**rplU – 50S ribosomal protein L21 in Vibrio parahaemolyticus**

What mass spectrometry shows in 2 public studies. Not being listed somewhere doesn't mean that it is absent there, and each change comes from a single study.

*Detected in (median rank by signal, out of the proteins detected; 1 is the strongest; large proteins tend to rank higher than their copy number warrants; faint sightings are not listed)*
- biofilm	rank 46 of 1600 (1 study)
- cultured cells	rank 110 of 2200 (1 study)

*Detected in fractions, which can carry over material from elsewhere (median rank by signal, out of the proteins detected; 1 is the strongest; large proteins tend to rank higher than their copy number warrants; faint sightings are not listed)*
- cultured cells, culture medium	rank 250 of 1200 (1 study)

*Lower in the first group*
- Δhcp2 (inactive T6SS2) vs hcp2 intact, both Δhcp1 [culture medium of Vibrio parahaemolyticus RIMD 2210633 Δhcp1 expressing TfoX, grown in LB with arabinose]: 2.9-fold (n=3)